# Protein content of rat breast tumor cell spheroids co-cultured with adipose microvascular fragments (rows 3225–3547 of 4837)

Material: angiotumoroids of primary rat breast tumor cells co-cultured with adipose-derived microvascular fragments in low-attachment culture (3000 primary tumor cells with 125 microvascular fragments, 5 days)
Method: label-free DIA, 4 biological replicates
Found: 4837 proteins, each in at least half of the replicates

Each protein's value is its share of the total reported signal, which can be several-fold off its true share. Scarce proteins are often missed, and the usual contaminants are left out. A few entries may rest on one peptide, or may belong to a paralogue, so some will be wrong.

RT1-Da, Histocompatibility 2, class II antigen E alpha [Q6MG98]; 13 ppm, seen in 3 of 4
Bnip2, BCL2 interacting protein 2 [A0A0G2K1P3]; 13 ppm
Bola3, BolA family member 3 [D3ZT98]; 13 ppm
Creg1, Cellular repressor of E1A-stimulated genes 1 [B2GUX7]; 13 ppm
Zwint, Outer kinetochore KNL1 complex subunit ZWINT [Q8VIL3]; 13 ppm
Cps1, Carbamoyl-phosphate synthase [ammonia], mitochondrial [P07756]; 13 ppm, seen in 3 of 4
Spg7, Mitochondrial inner membrane m-AAA protease component paraplegin [Q7TT47]; 13 ppm
Pin1, Peptidylprolyl cis/trans isomerase, NIMA-interacting 1 [A0A8I6GJ67]; 13 ppm
Psme4, Proteasome activator subunit 4 [A0A0G2K9R9]; 13 ppm
Prkci, Protein kinase C iota type [F1M7Y5]; 13 ppm
Chrac1, Chromatin accessibility complex subunit 1 [D3ZAR9]; 13 ppm, seen in 3 of 4
Brd9, Bromodomain containing 9 [D4ACF5]; 13 ppm, seen in 3 of 4
Arhgef12, Rho guanine nucleotide exchange factor 12 [A0A0G2K860]; 12 ppm
Sh3glb2, Endophilin-B2 [Q5PPJ9]; 12 ppm
Prpf8, Pre-mRNA processing factor 8 [G3V6H2]; 12 ppm
Wdr41, WD repeat domain 41 [F7ETI3]; 12 ppm
Vps33a, Vacuolar protein sorting-associated protein 33A [Q63615]; 12 ppm
Minpp1, Multiple inositol polyphosphate phosphatase 1 [O35217]; 12 ppm
Osgep, tRNA N6-adenosine threonylcarbamoyltransferase [Q9WVS2]; 12 ppm
Vasn, Vasorin [D3ZAE6]; 12 ppm
Gatd1, Glutamine amidotransferase like class 1 domain containing 1 [M0R4Z8]; 12 ppm
Cd14, Monocyte differentiation antigen CD14 [Q63691]; 12 ppm
Epn2, Epsin-2 [Q9Z1Z3]; 12 ppm
Bcs1l, Mitochondrial chaperone BCS1 [Q5XIM0]; 12 ppm
Cpne2, Copine 2 [F1M1L9]; 12 ppm
Trappc13, Trafficking protein particle complex subunit 13 [Q5M887]; 12 ppm
Elovl5, Very long chain fatty acid elongase 5 [Q920L7]; 12 ppm
Cd276, CD276 antigen [Q7TPB4]; 12 ppm
Aak1, AP2-associated protein kinase 1 [P0C1X8]; 12 ppm
Casp9, Caspase-9 [Q9JHK1]; 12 ppm
Nkiras2, NFKB inhibitor interacting Ras-like 2 [D3ZCK2]; 12 ppm
AABR07060872.1, Ig-like domain-containing protein [F1LTN6]; 12 ppm, seen in 2 of 4
Amy1, Alpha-amylase [A0A8I5ZU41]; 12 ppm
Arl6, ADP-ribosylation factor-like protein 6 [B1WC73]; 12 ppm
Smad1, Mothers against decapentaplegic homolog 1 [P97588]; 12 ppm
Thumpd1, THUMP domain containing 1 [Q5M943]; 12 ppm
Ppp4r3a, Protein phosphatase 4, regulatory subunit 3A [A0A8I6AS21]; 12 ppm
Ripk3, Receptor-interacting serine/threonine-protein kinase 3 [Q9Z2P5]; 12 ppm
Fhod1, Formin homology 2 domain containing 1 [A0A0G2JZ38]; 12 ppm
Ccar2, Cell cycle and apoptosis regulator 2 [F1LM55]; 12 ppm
Papola, Poly(A) polymerase [A0A8I6G751]; 12 ppm
Gsta6, Glutathione S-transferase A6 [Q6AXY0]; 12 ppm, seen in 3 of 4
Prpsap2, Phosphoribosyl pyrophosphate synthase-associated protein 2 [O08618]; 12 ppm
Tpcn1, Two pore calcium channel protein 1 [Q9WTN5]; 12 ppm
Ndufaf7, Protein arginine methyltransferase NDUFAF7, mitochondrial [Q5XI79]; 12 ppm
Bloc1s3, Biogenesis of lysosome-related organelles complex 1 subunit 3 [D4A3V6]; 12 ppm
Ndufs3, NADH dehydrogenase [ubiquinone] iron-sulfur protein 3, mitochondrial [D3ZG43]; 12 ppm
Rnf14, RBR-type E3 ubiquitin transferase [Q3ZAU6]; 12 ppm
Naa20, N(alpha)-acetyltransferase 20, NatB catalytic subunit [A0A8I6AUK2]; 12 ppm
Cd300lg, Cd300 molecule-like family member G [M0R459]; 12 ppm
Gnpda2, Glucosamine-6-phosphate isomerase [B5DEZ6]; 12 ppm
Srsf6, Serine/arginine-rich splicing factor 6 [G3V6S8]; 12 ppm, seen in 3 of 4
Lrrc40, Leucine rich repeat containing 40 [G3V7I7]; 12 ppm
Idua, Alpha-L-iduronidase [D3ZE16]; 12 ppm
Nanp, N-acylneuraminate-9-phosphatase [Q5M969]; 12 ppm
Osbpl8, Oxysterol-binding protein [A0A0G2JXN8]; 12 ppm
Dnajb6, DnaJ homolog subfamily B member 6 [Q6AYU3]; 12 ppm
Oxsm, 3-oxoacyl-[acyl-carrier-protein] synthase, mitochondrial [G3V6R7]; 12 ppm
Tm9sf1, Transmembrane 9 superfamily member 1 [Q66HF2]; 12 ppm
Pycard, PYD and CARD domain containing [G3V8L1]; 12 ppm
Ccl20, C-C motif chemokine 20 [P97884]; 12 ppm
Impdh1, Inosine-5'-monophosphate dehydrogenase 1 [D3ZLZ7]; 12 ppm
Higd2a, HIG1 hypoxia inducible domain family, member 2A [B2GV65]; 12 ppm
Supt16h, FACT complex subunit [A0A8I5ZJ57]; 12 ppm
Mrps2, Mitochondrial ribosomal protein S2 [D3ZY44]; 12 ppm
Mcat, Malonyl-CoA-acyl carrier protein transacylase [D3ZPF2]; 12 ppm
Acadsb, Short/branched chain specific acyl-CoA dehydrogenase, mitochondrial [P70584]; 12 ppm
Aaas, Aladin WD repeat nucleoporin [A0A8I5YCH6]; 12 ppm, seen in 2 of 4
Aamp, Angio-associated, migratory cell protein [G3V7V2]; 12 ppm
Dap3, Death associated protein 3 [A0A0G2K264]; 12 ppm
Thbs4, Thrombospondin-4 [P49744]; 12 ppm
Alox15, Polyunsaturated fatty acid lipoxygenase ALOX15 [Q02759]; 12 ppm
Mrpl3, Large ribosomal subunit protein uL3m [P18665]; 12 ppm
Man2c1, Alpha-mannosidase 2C1 [P21139]; 12 ppm
Ppp2r1b, Serine/threonine-protein phosphatase 2A 65 kDa regulatory subunit A beta isoform [Q4QQT4]; 12 ppm
Tbc1d10a, TBC1 domain family, member 10a [F7EVS3]; 12 ppm
Q6MG12, Uncharacterized protein C6orf136 homolog; 12 ppm
Nt5dc2, 5'-nucleotidase domain-containing protein 2 [Q6Q0N3]; 12 ppm
Aplp2, Amyloid beta precursor like protein 2 [P15943]; 12 ppm
Uqcc1, Ubiquinol-cytochrome c reductase complex assembly factor 1 [Q32Q54]; 12 ppm
Nubp1, Cytosolic Fe-S cluster assembly factor NUBP1 [Q5I0L4]; 12 ppm
Xrcc6, X-ray repair cross complementing 6 [E9PT85]; 12 ppm
Cdk9, Cyclin-dependent kinase 9 [Q641Z4]; 12 ppm
Man1b1, Endoplasmic reticulum mannosyl-oligosaccharide 1,2-alpha-mannosidase [B2GUY0]; 12 ppm, seen in 3 of 4
Eef1akmt1, EEF1A lysine methyltransferase 1 [A0A096MKD1]; 12 ppm
Tspan9, Tetraspanin [A0A0G2JY11]; 12 ppm
Brd4, Bromodomain containing 4 [A0A0G2JYV0]; 12 ppm
LOC681314, Similar to BAX protein, cytoplasmic isoform delta [A0A8I6GCB5]; 12 ppm
Igfbp7, Insulin-like growth factor binding protein 7 [F1M9B2]; 12 ppm
Amy2, Pancreatic alpha-amylase [P00689]; 12 ppm, seen in 3 of 4
Selenok, Selenoprotein K [P59798]; 11 ppm
Cnrip1, CB1 cannabinoid receptor-interacting protein 1 [Q5M7A7]; 11 ppm
Ripor1, Rho family-interacting cell polarization regulator 1 [Q4FZU8]; 11 ppm
Tbc1d13, TBC1 domain family, member 13 [D4AEG7]; 11 ppm
Ptpn2, Tyrosine-protein phosphatase non-receptor type 2 [P35233]; 11 ppm
Gtf2i, General transcription factor II-I [Q5U2Y1]; 11 ppm
Glrx2, Glutaredoxin-2, mitochondrial [Q6AXW1]; 11 ppm
Myh4, Myosin-4 [Q29RW1]; 11 ppm, seen in 2 of 4
Esam, Endothelial cell-selective adhesion molecule [Q6AYD4]; 11 ppm
Mrpl44, Mitochondrial ribosomal protein L44 [Q4G067]; 11 ppm
Ankmy2, Ankyrin repeat and MYND domain containing 2 [A0A0G2K8N6]; 11 ppm
Actr1b, Actin related protein 1B [F7F067]; 11 ppm
Ugt1a7, UDP-glucuronosyltransferase 1A7 [Q64633]; 11 ppm
Cyb561d2, Transmembrane reductase CYB561D2 [Q641Y1]; 11 ppm, seen in 3 of 4
Notch2, Neurogenic locus notch homolog protein 2 [Q9QW30]; 11 ppm
Tlr2, Toll-like receptor 2 [E9PTD9]; 11 ppm
Faf1, FAS-associated factor 1 [Q924K2]; 11 ppm
Syngr2, Synaptogyrin-2 [O54980]; 11 ppm
Smyd5, Histone-lysine N-trimethyltransferase SMYD5 [D3ZII8]; 11 ppm
Mgat5, Alpha-1,6-mannosylglycoprotein 6-beta-N-acetylglucosaminyltransferase A [Q08834]; 11 ppm
Acad8, Acyl-CoA dehydrogenase family, member 8 [A0A8I5ZQL5]; 11 ppm
Ppox, Amine oxidase [D3ZVN7]; 11 ppm
Cbl, E3 ubiquitin-protein ligase CBL [A0A8I6G3R2]; 11 ppm
Dab2, Disabled homolog 2 [O88797]; 11 ppm
Rabggtb, Geranylgeranyl transferase type-2 subunit beta [Q08603]; 11 ppm
Gapvd1, GTPase activating protein and VPS9 domains 1 [A0A8I5Y674]; 11 ppm
Tln2, Talin 2 [A0A8I5Y6H9]; 11 ppm
Hgfac, HGF activator [F7ELL4]; 11 ppm
Trex1, exodeoxyribonuclease III [Q5BK16]; 11 ppm
Ikbkg, NF-kappa-B essential modulator [Q6TMG5]; 11 ppm
Dpep1, Dipeptidase 1 [P31430]; 11 ppm
Sulf1, Extracellular sulfatase Sulf-1 [Q8VI60]; 11 ppm
Fam234a, Protein FAM234A [Q5M7W6]; 11 ppm
Tmem63a, Transmembrane protein 63a [A0A0G2JVY4]; 11 ppm
Chchd6, MICOS complex subunit Mic25 [D4A7N1]; 11 ppm
Mrps7, Small ribosomal subunit protein uS7m [Q5I0K8]; 11 ppm
Frmd8, FERM domain-containing protein 8 [Q5U2R3]; 11 ppm
Efemp1, EGF-containing fibulin-like extracellular matrix protein 1 [O35568]; 11 ppm
Ptcd3, Pentatricopeptide repeat domain 3 [A0A8I6ANU2]; 11 ppm
Dhrs9, Dehydrogenase/reductase SDR family member 9 [Q8VD48]; 11 ppm, seen in 3 of 4
Cdkn2b, Cyclin-dependent kinase 4 inhibitor B [P55272]; 11 ppm
Ppp1r13l, Protein phosphatase 1, regulatory subunit 13 like [F1LW07]; 11 ppm, seen in 2 of 4
Elovl1, Elongation of very long chain fatty acids protein 1 [A0A1B0GWP1]; 11 ppm
Git2, ARF GTPase-activating protein GIT2 [Q66H91]; 11 ppm
Dnmt1, DNA (cytosine-5)-methyltransferase 1 [Q9Z330]; 11 ppm, seen in 2 of 4
Macrod1, ADP-ribose glycohydrolase MACROD1 [Q8K4G6]; 11 ppm
Spry4, Sprouty RTK signaling antagonist 4 [D3ZJA3]; 11 ppm
Edem3, alpha-1,2-Mannosidase [D4AB70]; 11 ppm
Uqcc2, Ubiquinol-cytochrome-c reductase complex assembly factor 2 [B5DFN3]; 11 ppm
Nudt19, Acyl-coenzyme A diphosphatase NUDT19 [Q6AYD9]; 11 ppm
Cox7a2l, Cytochrome c oxidase subunit 7A2 like [A0A8I6AAY1]; 11 ppm
Bccip, BRCA2 and CDKN1A interacting protein [D3ZB65]; 11 ppm
Drap1, Dr1-associated corepressor [A0JPP1]; 11 ppm
Ap1s2, AP complex subunit sigma [A0A8I5ZVG9]; 11 ppm
Galnt7, N-acetylgalactosaminyltransferase 7 [Q9R0C5]; 11 ppm
Pigu, GPI-anchor transamidase component PIGU [Q8CHJ1]; 11 ppm
Gbf1, Golgi brefeldin A resistant guanine nucleotide exchange factor 1 [F1M8X9]; 11 ppm
Timm22, Mitochondrial import inner membrane translocase subunit Tim22 [Q9JKW1]; 11 ppm
Tra2b, Transformer-2 protein homolog beta [P62997]; 11 ppm
Ifgga2l1, Similar to interferon-inducible GTPase [F7F0H6]; 11 ppm
Card19, Caspase recruitment domain family, member 19 [A0A8I6AAF1]; 11 ppm
Ldlr, Low-density lipoprotein receptor [P35952]; 11 ppm
Cpne8, Copine 8 [B5DEX3]; 11 ppm, seen in 3 of 4
Pla2g7, Phospholipase A2 group VII [Q5M7T7]; 11 ppm, seen in 3 of 4
Hras, GTPase HRas [P20171]; 11 ppm
Ilkap, Integrin-linked kinase-associated serine/threonine phosphatase 2C [Q9Z1Z6]; 11 ppm
Alg9, Mannosyltransferase [D3ZCW5]; 11 ppm
Kpna1, Importin subunit alpha-5 [P83953]; 11 ppm
Adam9, ADAM metallopeptidase domain 9 [A0A8I5Y224]; 11 ppm
Prrx1, Paired mesoderm homeobox protein 1 [P63014]; 11 ppm
Ndrg2, Protein NDRG2 [Q8VBU2]; 11 ppm
Gtpbp1, GTP-binding protein 1 [D2XV59]; 11 ppm
Sgsh, N-sulfoglucosamine sulfohydrolase [A0A8I5ZZ84]; 11 ppm
Nudt14, Nudix hydrolase 14 [D4A1D4]; 11 ppm
Gsta4, Glutathione S-transferase alpha-4 [P14942]; 11 ppm, seen in 3 of 4
Commd5, COMM domain-containing protein 5 [Q9ERR2]; 11 ppm
Vrk1, VRK serine/threonine kinase 1 [A0A8I5XW39]; 11 ppm
Fkbp14, peptidylprolyl isomerase [Q5XID8]; 11 ppm
Adprm, Manganese-dependent ADP-ribose/CDP-alcohol diphosphatase [Q5M886]; 11 ppm
Mov10, RNA helicase [D3ZUC2]; 11 ppm
Hax1, HCLS1-associated protein X-1 [Q7TSE9]; 11 ppm
Chmp2b, Charged multivesicular body protein 2B [F1M8B7]; 10 ppm, seen in 3 of 4
Mt-cyb, Cytochrome b [P00159]; 10 ppm
Penk, Proenkephalin-A [P04094]; 10 ppm
Pih1d1, PIH1 domain-containing protein 1 [Q4V7F5]; 10 ppm, seen in 2 of 4
Fam241b, Family with sequence similarity 241 member B [B0BMZ1]; 10 ppm
Pik3r1, Phosphatidylinositol 3-kinase regulatory subunit alpha [Q63787]; 10 ppm, seen in 3 of 4
Arpin, Arpin [D4A1B2]; 10 ppm
Ppp1r8, Protein phosphatase 1, regulatory subunit 8 [B1WC70]; 10 ppm
Il6st, Interleukin-6 receptor subunit beta [P40190]; 10 ppm
Mcur1, Mitochondrial calcium uniporter regulator 1 [D3ZEJ2]; 10 ppm
Piezo1, Piezo-type mechanosensitive ion channel component 1 [Q0KL00]; 10 ppm
Gtf2a1, Transcription initiation factor IIA subunit 1 [O08949]; 10 ppm
Pik3r4, Phosphoinositide 3-kinase regulatory subunit 4 [P0C0R5]; 10 ppm
Tk2, Thymidine kinase 2 [D3ZGQ2]; 10 ppm
Col2a1, Collagen alpha-1(II) chain [P05539]; 10 ppm
Cmip, C-Maf-inducing protein [A0A8I6A9M1]; 10 ppm
Kctd5, BTB/POZ domain-containing protein KCTD5 [B5DEL1]; 10 ppm
Bloc1s1, Biogenesis of lysosome-related organelles complex 1 subunit 1 [D3ZKU7]; 10 ppm
Phgdh, D-3-phosphoglycerate dehydrogenase [O08651]; 10 ppm
Gpat3, Glycerol-3-phosphate acyltransferase 3 [Q4V8J4]; 10 ppm
Tbc1d8b, TBC1 domain family member 8B [A0A0G2K9M5]; 10 ppm
Impa2, Inositol monophosphatase 2 [Q8CIN7]; 10 ppm, seen in 3 of 4
Sh3bgrl2, SH3 domain-binding glutamic acid-rich-like protein [A0A0G2K8I0]; 10 ppm
Egln1, Egl nine homolog 1 [P59722]; 10 ppm, seen in 3 of 4
Il1rap, Interleukin-1 receptor accessory protein [Q63621]; 10 ppm, seen in 3 of 4
Dis3, DIS3 homolog, exosome endoribonuclease and 3'-5' exoribonuclease [F7EPZ4]; 10 ppm
Cnot3, CCR4-NOT transcription complex, subunit 3 [D3ZUV9]; 10 ppm
Golga7, Golgin subfamily A member 7 [Q6AYQ1]; 10 ppm
Golm2, Golgi membrane protein 2 [D3ZW58]; 10 ppm
Castor1, Cytosolic arginine sensor for mTORC1 subunit 1 [Q5BJZ0]; 10 ppm, seen in 3 of 4
Acot8, Acyl-coenzyme A thioesterase 8 [Q8VHK0]; 10 ppm
Pglyrp2, Peptidoglycan recognition protein 2 [M0R485]; 10 ppm, seen in 2 of 4
Copz2, Coatomer subunit zeta [D4ADP9]; 10 ppm
Dph5, diphthine methyl ester synthase [Q569A7]; 10 ppm
Mindy1, Ubiquitin carboxyl-terminal hydrolase MINDY-1 [Q5BJQ2]; 10 ppm
Msi2, Musashi RNA-binding protein 2 [A0A8I6AQW7]; 10 ppm
Cdc26, Anaphase-promoting complex subunit CDC26 [Q6YDN7]; 10 ppm, seen in 3 of 4
Uckl1, Uridine-cytidine kinase [A0A8I5ZVU1]; 10 ppm
Ppcs, Phosphopantothenoylcysteine synthetase [D4A6X7]; 10 ppm
Eefsec, Eukaryotic elongation factor, selenocysteine-tRNA-specific [A0A8I6AN39]; 10 ppm
Nelfcd, Negative elongation factor complex member C/D [A0A8I6B5Y3]; 10 ppm
Ehbp1l1, EH domain binding protein 1-like 1 [A0A8I5ZY32]; 10 ppm
Slco4a1, Solute carrier organic anion transporter family member 4A1 [Q99N01]; 10 ppm
Pter, N-acetyltaurine hydrolase [Q63530]; 10 ppm, seen in 3 of 4
Dnaaf5, Dynein, axonemal, assembly factor 5 [G3V943]; 10 ppm
Ppp2r5e, Serine/threonine-protein phosphatase 2A 56 kDa regulatory subunit [A0A8I5ZMG6]; 10 ppm
Polr1c, DNA-directed RNA polymerases I and III subunit RPAC1 [Q5RJK9]; 10 ppm
Nol9, Nucleolar protein 9 [A0A8I5YBW7]; 10 ppm, seen in 2 of 4
Man2a1, Alpha-mannosidase 2 [P28494]; 10 ppm
Ermp1, Endoplasmic reticulum metallopeptidase 1 [Q6UPR8]; 10 ppm
Napsa, Napsin A aspartic peptidase [F7FL28]; 10 ppm, seen in 3 of 4
Usp4, Ubiquitin carboxyl-terminal hydrolase 4 [B2GUZ1]; 10 ppm
Jmjd6, Bifunctional arginine demethylase and lysyl-hydroxylase JMJD6 [Q6AYK2]; 10 ppm
Mospd2, Motile sperm domain containing 2 [A0A0G2K8D1]; 10 ppm
Cant1, Soluble calcium-activated nucleotidase 1 [Q8K4Y7]; 10 ppm
Bcam, Basal cell adhesion molecule [Q9ESS6]; 9.9 ppm
Mrps31, Small ribosomal subunit protein mS31 [B0BN56]; 9.9 ppm
Arfrp1, ADP-ribosylation factor-related protein 1 [Q63055]; 9.9 ppm
Irf2bpl, Probable E3 ubiquitin-protein ligase IRF2BPL [Q5EIC4]; 9.9 ppm
Pdcd4, Programmed cell death protein 4 [Q9JID1]; 9.9 ppm
Ncbp2, Nuclear cap-binding protein subunit 2 [B1WC40]; 9.9 ppm
Cpn1, Carboxypeptidase N catalytic chain [Q9EQV8]; 9.9 ppm, seen in 3 of 4
Dph6, Diphthine--ammonia ligase [Q5M9F5]; 9.9 ppm
Cdc23, Cell division cycle 23 [A0A8I6ANL9]; 9.9 ppm
Iba57, Iron-sulfur cluster assembly factor IBA57 [D4ADG2]; 9.9 ppm, seen in 2 of 4
Kctd12, Potassium channel tetramerization domain containing 12 [A0A8I5Y7I2]; 9.9 ppm
RGD1563818, Antileukoproteinase-like 3 [A0A096MKC2]; 9.9 ppm
Zdhhc5, Palmitoyltransferase ZDHHC5 [Q2THW7]; 9.8 ppm
Abca1, ATP binding cassette subfamily A member 1 [A0A8I5ZLK5]; 9.8 ppm
Grhpr, Glyoxylate and hydroxypyruvate reductase [A0A8J8XIM5]; 9.8 ppm
Strip1, Striatin interacting protein 1 [G3V8E2]; 9.8 ppm
Srd5a3, Polyprenal reductase [Q5RJM1]; 9.8 ppm
Hspbp1, Hsp70-binding protein 1 [Q6IMX7]; 9.8 ppm
Ndufa2, NADH dehydrogenase [ubiquinone] 1 alpha subcomplex subunit 2 [A0A8I5ZKJ3]; 9.8 ppm
Use1, Vesicle transport protein USE1 [A0A8I6A1D9]; 9.8 ppm
Grwd1, Glutamate-rich WD repeat-containing protein 1 [Q5XI13]; 9.8 ppm
Tbcc, Tubulin folding cofactor C [B2GUZ7]; 9.8 ppm
Rbm42, RNA-binding protein 42 [Q6AXT7]; 9.7 ppm, seen in 2 of 4
Babam2, BRISC and BRCA1-A complex member 2 [Q6P7Q1]; 9.7 ppm
Htatsf1, HIV-1 Tat specific factor 1 [D4A997]; 9.7 ppm
Agpat5, 1-acylglycerol-3-phosphate O-acyltransferase 5 [G3V965]; 9.7 ppm
Txndc9, Thioredoxin domain-containing protein 9 [Q8K581]; 9.7 ppm
Otulin, ubiquitinyl hydrolase 1 [B0BMY6]; 9.7 ppm
Atpaf2, ATP synthase mitochondrial F1 complex assembly factor 2 [A0A8I6A7S3]; 9.7 ppm
Commd1, COMMD1 N-terminal domain-containing protein [A0A8I6A5I4]; 9.7 ppm
LOC108351606, Apolipoprotein L 7a like 1 [A0A0G2JXY3]; 9.7 ppm
Slfn13, Schlafen family member 13 [Q5U311]; 9.7 ppm
Bcl2l11, Bcl-2-like protein 11 [O88498]; 9.6 ppm
Trmt10c, tRNA methyltransferase 10 homolog C [Q5U2R4]; 9.6 ppm
Fbxo30, F-box only protein 30 [Q5XI67]; 9.6 ppm
Lrrc8d, Volume-regulated anion channel subunit LRRC8D [Q5U308]; 9.6 ppm
Asrgl1, Isoaspartyl peptidase/L-asparaginase [Q8VI04]; 9.6 ppm, seen in 3 of 4
Smap1, Small ArfGAP 1 [A0A8I6AHW7]; 9.6 ppm
Cc2d1b, Coiled-coil and C2 domain-containing protein 1B [Q5FVK6]; 9.6 ppm
Mrpl22, Large ribosomal subunit protein uL22m [P0C2C0]; 9.5 ppm
Mrps18b, 28S ribosomal protein S18b, mitochondrial [F6Q5K7]; 9.5 ppm
Itm2b, Integral membrane protein 2B [Q5XIE8]; 9.5 ppm
Akt2, RAC-beta serine/threonine-protein kinase [P47197]; 9.5 ppm
Mrpl42, Large ribosomal subunit protein mL42 [P0C2B9]; 9.5 ppm
Bloc1s5, Biogenesis of lysosome-related organelles complex 1 subunit 5 [B2GV52]; 9.5 ppm
Cmc2, COX assembly mitochondrial protein [D4A471]; 9.5 ppm
Nmi, N-myc (and STAT) interactor [A0A8I6A371]; 9.5 ppm
Rig1, RNA helicase [D4ADT5]; 9.5 ppm
Sf3b6, Splicing factor 3B, subunit 6 [A0A8I6AFT8]; 9.5 ppm
Exosc4, Exosome component 4 [D4A4Y0]; 9.4 ppm
Yars2, Tyrosine--tRNA ligase, mitochondrial [Q5I0L3]; 9.4 ppm
Dcx, Neuronal migration protein doublecortin [Q9ESI7]; 9.4 ppm
Lmo7, LIM domain 7 [A0A0G2K8R3]; 9.4 ppm
Mcl1, Induced myeloid leukemia cell differentiation protein Mcl-1 homolog [Q9Z1P3]; 9.4 ppm
Tatdn3, TatD DNase domain containing 3 [M0R5U3]; 9.4 ppm, seen in 3 of 4
Atp7a, Copper-transporting ATPase 1 [P70705]; 9.4 ppm
Gtf2f2, General transcription factor IIF subunit 2 [Q01750]; 9.4 ppm
ENSRNOG00000063280, Ribosomal protein S5 C-terminal domain-containing protein [A0A8I6ADQ7]; 9.4 ppm
Gatad2b, GATA zinc finger domain containing 2B [Q4V8E1]; 9.4 ppm
Itgb2, Integrin beta [B2RYB8]; 9.4 ppm, seen in 3 of 4
Far1, Fatty acyl-CoA reductase 1 [Q66H50]; 9.4 ppm
Eny2, Transcription and mRNA export factor ENY2 [A0A8I5ZVD6]; 9.4 ppm
Acsf2, Medium-chain acyl-CoA ligase ACSF2, mitochondrial [Q499N5]; 9.4 ppm
Psmg1, Proteasome assembly chaperone 1 [A0A8I6A4K6]; 9.4 ppm
Reck, Reversion-inducing-cysteine-rich protein with kazal motifs [A0A0G2JZ40]; 9.3 ppm, seen in 3 of 4
Parvb, Parvin, beta [A0A0G2KB09]; 9.3 ppm
Nosip, Nitric oxide synthase-interacting protein [A0A8I5ZL30]; 9.3 ppm
Slain2, SLAIN motif family, member 2 [G3V6A2]; 9.3 ppm
Synj1, Synaptojanin-1 [Q62910]; 9.3 ppm
Trmt10a, tRNA methyltransferase 10 homolog A [Q4KLI2]; 9.3 ppm
Plbd1, Phospholipase B-like 1 [Q5U2V4]; 9.3 ppm
Arpc1a, Actin-related protein 2/3 complex subunit 1A [Q99PD4]; 9.3 ppm
Fhl3, Four and a half LIM domains 3 [A0A8I5ZYD8]; 9.3 ppm
Stard5, StAR-related lipid transfer domain containing 5 [D3ZN38]; 9.3 ppm, seen in 3 of 4
Mapre3, Microtubule-associated protein RP/EB family member 3 [Q5XIT1]; 9.3 ppm
Naa30, N(alpha)-acetyltransferase 30, NatC catalytic subunit [D3ZWS6]; 9.3 ppm
Atg7, Ubiquitin-like modifier-activating enzyme ATG7 [Q641Y5]; 9.3 ppm
Mcm3, DNA replication licensing factor MCM3 [D3ZFP4]; 9.3 ppm, seen in 3 of 4
Golim4, Golgi integral membrane protein 4 [Q5BJK8]; 9.2 ppm
Lmnb1, Lamin-B1 [P70615]; 9.2 ppm, seen in 2 of 4
C1s, Complement C1s subcomponent [Q6P6T1]; 9.2 ppm
Rpa1, Replication protein A subunit [Q7TP21]; 9.2 ppm
Srgap2, SLIT-ROBO Rho GTPase-activating protein 2 [D4A208]; 9.2 ppm
Nelfb, Negative elongation factor complex member B [D4ACV0]; 9.2 ppm
Arap1, ArfGAP with RhoGAP domain, ankyrin repeat and PH domain 1 [A0A8I6AQA1]; 9.2 ppm, seen in 3 of 4
Crp, C-reactive protein [P48199]; 9.2 ppm, seen in 3 of 4
Erlin1, Erlin [B1WBY7]; 9.2 ppm
Txndc15, Thioredoxin domain-containing protein 15 [Q5BJT4]; 9.2 ppm
Rabac1, Prenylated Rab acceptor protein 1 [O35394]; 9.2 ppm
Aga, N(4)-(Beta-N-acetylglucosaminyl)-L-asparaginase [P30919]; 9.2 ppm
Icmt, Protein-S-isoprenylcysteine O-methyltransferase [Q9WVM4]; 9.1 ppm
Septin10, Septin-10 [Q5PQK1]; 9.1 ppm
Pcyox1l, Pcyox1l protein [B5DEI0]; 9.1 ppm
Hgh1, Protein HGH1 homolog [Q6AY79]; 9.1 ppm
Sdhb, Succinate dehydrogenase [ubiquinone] iron-sulfur subunit, mitochondrial [P21913]; 9.1 ppm, seen in 3 of 4
Gskip, GSK3B-interacting protein [Q5PPI3]; 9.1 ppm
Wdr91, WD repeat-containing protein 91 [B2RYI0]; 9.1 ppm